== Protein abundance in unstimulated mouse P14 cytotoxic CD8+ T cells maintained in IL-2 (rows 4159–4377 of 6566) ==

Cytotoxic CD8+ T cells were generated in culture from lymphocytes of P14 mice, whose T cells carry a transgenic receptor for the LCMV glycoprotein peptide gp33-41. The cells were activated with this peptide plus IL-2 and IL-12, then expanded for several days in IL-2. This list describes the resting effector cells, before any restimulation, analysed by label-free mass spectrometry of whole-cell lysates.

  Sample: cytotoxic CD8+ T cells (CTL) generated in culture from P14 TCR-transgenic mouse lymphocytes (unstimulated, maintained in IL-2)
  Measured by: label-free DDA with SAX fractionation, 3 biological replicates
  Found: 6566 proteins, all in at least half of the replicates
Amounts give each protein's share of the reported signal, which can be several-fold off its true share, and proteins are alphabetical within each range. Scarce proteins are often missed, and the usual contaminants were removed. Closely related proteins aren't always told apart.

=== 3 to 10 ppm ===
  Abcc4 ATP-binding cassette sub-family C member 4
  Abhd16a Phosphatidylserine lipase ABHD16A
  Abitram Protein Abitram
  Acsl1 Long-chain-fatty-acid--CoA ligase 1
  Adissp Adipose-secreted signaling protein
  Aftph Aftiphilin
  Ano6 Anoctamin-6
  Arhgap27 Rho GTPase-activating protein 27
  Arhgap31 Rho GTPase-activating protein 31
  Arid4b AT-rich interactive domain-containing protein 4B
  Arl4c ADP-ribosylation factor-like protein 4C
  Atp11c Phospholipid-transporting ATPase 11C
  Atp2c1 Calcium-transporting ATPase type 2C member 1
  Atp6ap1 V-type proton ATPase subunit S1
  Aurka Aurora kinase A
  B3gat3 Galactosylgalactosylxylosylprotein 3-beta-glucuronosyltransferase 3
  Baz2a Bromodomain adjacent to zinc finger domain protein 2A
  Bcl7c B-cell CLL/lymphoma 7 protein family member C
  Bcor BCL-6 corepressor
  Borcs6 BLOC-1-related complex subunit 6
  Brat1 Integrator complex assembly factor BRAT1
  Bsdc1 BSD domain-containing protein 1
  Caap1 Caspase activity and apoptosis inhibitor 1
  Cant1 Soluble calcium-activated nucleotidase 1
  Card14 Caspase recruitment domain-containing protein 14
  Casp7 Caspase-7
  Ccdc137 Coiled-coil domain-containing protein 137
  Ccdc9 Coiled-coil domain-containing protein 9
  Ccn3 CCN family member 3
  Ccna2 Cyclin-A2
  Cd37 Leukocyte antigen CD37
  Cd81 CD81 antigen
  Cd84 SLAM family member 5
  Cd93 Complement component C1q receptor
  Cdca3 Cell division cycle-associated protein 3
  Chid1 Chitinase domain-containing protein 1
  Chmp2a Charged multivesicular body protein 2a
  Chuk Inhibitor of nuclear factor kappa-B kinase subunit alpha
  Ciao2a Cytosolic iron-sulfur assembly component 2A
  Clic6 Chloride intracellular channel protein 6
  Clk3 Dual specificity protein kinase CLK3
  Cmtm6 CKLF-like MARVEL transmembrane domain-containing protein 6
  Cnot7 CCR4-NOT transcription complex subunit 7
  Coa3 Cytochrome c oxidase assembly factor 3 homolog, mitochondrial
  Coa6 Cytochrome c oxidase assembly factor 6 homolog
  Cobll1 Cordon-bleu protein-like 1
  Cox20 Cytochrome c oxidase assembly protein COX20, mitochondrial
  Csnk1d Casein kinase I isoform delta
  Dda1 DET1- and DDB1-associated protein 1
  Dhx35 Probable ATP-dependent RNA helicase DHX35
  Diaph3 Protein diaphanous homolog 3
  Dnajb12 DnaJ homolog subfamily B member 12
  Dnajb4 DnaJ homolog subfamily B member 4
  Dock5 Dedicator of cytokinesis protein 5
  Dyrk1a Dual specificity tyrosine-phosphorylation-regulated kinase 1A
  Ecd Protein ecdysoneless homolog
  Eif4enif1 Eukaryotic translation initiation factor 4E transporter
  Elof1 Transcription elongation factor 1 homolog
  Emc6 ER membrane protein complex subunit 6
  Enpp4 Bis(5'-adenosyl)-triphosphatase enpp4
  Erlec1 Endoplasmic reticulum lectin 1
  Fads2 Acyl-CoA 6-desaturase
  Fancd2 Fanconi anemia group D2 protein homolog
  Fbxo3 F-box only protein 3
  Ftl1 Ferritin light chain 1
  Ftsj1 tRNA (cytidine(32)/guanosine(34)-2'-O)-methyltransferase
  Gabpb2 GA-binding protein subunit beta-2
  Gclc Glutamate--cysteine ligase catalytic subunit
  Gga3 ADP-ribosylation factor-binding protein GGA3
  Ggact Gamma-glutamylaminecyclotransferase
  Gins1 DNA replication complex GINS protein PSF1
  Gins2 DNA replication complex GINS protein PSF2
  Gpalpp1 GPALPP motifs-containing protein 1
  H2ac20/Hist2h2aa1 Histone H2A type 2-C
  Haus1 HAUS augmin-like complex subunit 1
  Havcr2 Hepatitis A virus cellular receptor 2 homolog
  Hcfc2 Host cell factor 2
  Hps5 BLOC-2 complex member HPS5
  Hps6 BLOC-2 complex member HPS6
  Ifng Interferon gamma
  Il21r Interleukin-21 receptor
  Ireb2 Iron-responsive element-binding protein 2
  Isca1 Iron-sulfur cluster assembly 1 homolog, mitochondrial
  Itga6 Integrin alpha-6
  Jmjd1c Probable JmjC domain-containing histone demethylation protein 2C
  Kansl3 KAT8 regulatory NSL complex subunit 3
  Kdm4b Lysine-specific demethylase 4B
  Kdm6a Lysine-specific demethylase 6A
  Klc2 Kinesin light chain 2
  Klf16 Krueppel-like factor 16
  Klhl6 Kelch-like protein 6
  Kmt2b Histone-lysine N-methyltransferase 2B
  Knop1 Lysine-rich nucleolar protein 1
  Lactb Serine beta-lactamase-like protein LACTB, mitochondrial
  Lars2 Probable leucine--tRNA ligase, mitochondrial
  Lax1 Lymphocyte transmembrane adapter 1
  Lonp2 Lon protease homolog 2, peroxisomal
  Lrrc41 Leucine-rich repeat-containing protein 41
  Lsm7 U6 snRNA-associated Sm-like protein LSm7
  Lyrm4 LYR motif-containing protein 4
  Mad2l1bp MAD2L1-binding protein
  Mapkap1 Target of rapamycin complex 2 subunit MAPKAP1
  Mbd1 Methyl-CpG-binding domain protein 1
  Mccc1 Methylcrotonoyl-CoA carboxylase subunit alpha, mitochondrial
  Mecp2 Methyl-CpG-binding protein 2
  Melk Maternal embryonic leucine zipper kinase
  Mff Mitochondrial fission factor
  Micall1 MICAL-like protein 1
  Mios GATOR2 complex protein MIOS
  Mlycd Malonyl-CoA decarboxylase, mitochondrial
  Mrpl18 Large ribosomal subunit protein uL18m
  Mrpl33 Large ribosomal subunit protein bL33m
  Mrpl57 Large ribosomal subunit protein mL63
  Mrps14 Small ribosomal subunit protein uS14m
  Mzt2 Mitotic-spindle organizing protein 2
  N4bp2 NEDD4-binding protein 2-like 2
  Nagk N-acetyl-D-glucosamine kinase
  Ncoa2 Nuclear receptor coactivator 2
  Nelfe Negative elongation factor E
  Nfyb Nuclear transcription factor Y subunit beta
  Nktr NK-tumor recognition protein
  Nlrx1 NLR family member X1
  Nop10 H/ACA ribonucleoprotein complex subunit 3
  Nr2c2ap Nuclear receptor 2C2-associated protein
  Nuf2 Kinetochore protein Nuf2
  Numb Protein numb homolog
  Osbpl2 Oxysterol-binding protein-related protein 2
  Paip2 Polyadenylate-binding protein-interacting protein 2
  Paox Peroxisomal N(1)-acetyl-spermine/spermidine oxidase
  Pdlim7 PDZ and LIM domain protein 7
  Pex19 Peroxisomal biogenesis factor 19
  Pex7 Peroxisomal targeting signal 2 receptor
  Pgghg Protein-glucosylgalactosylhydroxylysine glucosidase
  Pi4k2a Phosphatidylinositol 4-kinase type 2-alpha
  Pias1 E3 SUMO-protein ligase PIAS1
  Pias4 E3 SUMO-protein ligase PIAS4
  Pigu GPI-anchor transamidase component PIGU
  Pinx1 PIN2/TERF1-interacting telomerase inhibitor 1
  Plekhf1 Pleckstrin homology domain-containing family F member 1
  Polr2m DNA-directed RNA polymerase II subunit GRINL1A
  Pop7 Ribonuclease P protein subunit p20
  Ppip5k2 Inositol hexakisphosphate and diphosphoinositol-pentakisphosphate kinase 2
  Ppp3cc Serine/threonine-protein phosphatase 2B catalytic subunit gamma isoform
  Pptc7 Protein phosphatase PTC7 homolog
  Prkcb Protein kinase C beta type
  Prkdc DNA-dependent protein kinase catalytic subunit
  Prmt6 Protein arginine N-methyltransferase 6
  Proser1 Proline and serine-rich protein 1
  Prr12 Proline-rich protein 12
  Ptgr1 Prostaglandin reductase 1
  Ptpn12 Tyrosine-protein phosphatase non-receptor type 12
  Ptpn9 Tyrosine-protein phosphatase non-receptor type 9
  Q8C5K5 Uncharacterized protein CXorf38 homolog
  Q8WUR0 Protein C19orf12 homolog
  Rabgap1l Rab GTPase-activating protein 1-like
  Rabgef1 Rab5 GDP/GTP exchange factor
  Rapgef6 Rap guanine nucleotide exchange factor (GEF) 6
  Rasa4 Ras GTPase-activating protein 4
  Rassf1 Ras association domain-containing protein 1
  Rbl2 Retinoblastoma-like protein 2
  Rbm33 RNA-binding protein 33
  Rbm45 RNA-binding protein 45
  Rbmx RNA-binding motif protein, X chromosome
  Rcbtb2 RCC1 and BTB domain-containing protein 2
  Rel Proto-oncogene c-Rel
  Relch RAB11-binding protein RELCH
  Rex1bd Required for excision 1-B domain-containing protein
  Rmc1 Regulator of MON1-CCZ1 complex
  Rmdn1 Regulator of microtubule dynamics protein 1
  Rnasel 2-5A-dependent ribonuclease
  Rnf130 E3 ubiquitin-protein ligase RNF130
  Scaf4 SR-related and CTD-associated factor 4
  Septin10 Septin-10
  Setdb1 Histone-lysine N-methyltransferase SETDB1
  Sla2 Src-like-adapter 2
  Slc35e1 Solute carrier family 35 member E1
  Slc39a14 Metal cation symporter ZIP14
  Slmap Sarcolemmal membrane-associated protein
  Sp2 Transcription factor Sp2
  Spc24 Kinetochore protein Spc24
  Sumo3 Small ubiquitin-related modifier 3
  Sytl1 Synaptotagmin-like protein 1
  Szrd1 SUZ RNA-binding domain-containing
  Tab1 TGF-beta-activated kinase 1 and MAP3K7-binding protein 1
  Tada1 Transcriptional adapter 1
  Taf9 Transcription initiation factor TFIID subunit 9
  Tbc1d22b TBC1 domain family, member 22B
  Tent4b Terminal nucleotidyltransferase 4B
  Thg1l Probable tRNA(His) guanylyltransferase
  Thoc7 THO complex subunit 7 homolog
  Tnks1bp1 182 kDa tankyrase-1-binding protein
  Tollip Toll-interacting protein
  Tonsl Tonsoku-like protein
  Tprn Taperin
  Trappc1 Trafficking protein particle complex subunit 1
  Trappc9 Trafficking protein particle complex subunit 9
  Trmu Mitochondrial tRNA-specific 2-thiouridylase 1
  Tsc2 Tuberin
  Tsen34 tRNA-splicing endonuclease subunit Sen34
  Tspan14 Tetraspanin-14
  Ttc38 Tetratricopeptide repeat protein 38
  Tubb2a Tubulin beta-2A chain
  Txnl4a Thioredoxin-like protein 4A
  Ubxn6 UBX domain-containing protein 6
  Uri1 Unconventional prefoldin RPB5 interactor
  Vcf1 VCP nuclear cofactor family member 1
  Vps11 Vacuolar protein sorting-associated protein 11 homolog
  Vps13c Intermembrane lipid transfer protein VPS13C
  Vps33a Vacuolar protein sorting-associated protein 33A
  Xxylt1 Xyloside xylosyltransferase 1
  Yif1b Protein YIF1B
  Zdhhc20 Palmitoyltransferase ZDHHC20
  Zfand5 AN1-type zinc finger protein 5
  Zmat2 Zinc finger matrin-type protein 2
  Zmat3 Zinc finger matrin-type protein 3
  Zmym2 Zinc finger MYM-type protein 2
  Znf830 Zinc finger protein 830
  Znrf2 E3 ubiquitin-protein ligase ZNRF2
  Zswim8 Zinc finger SWIM domain-containing protein 8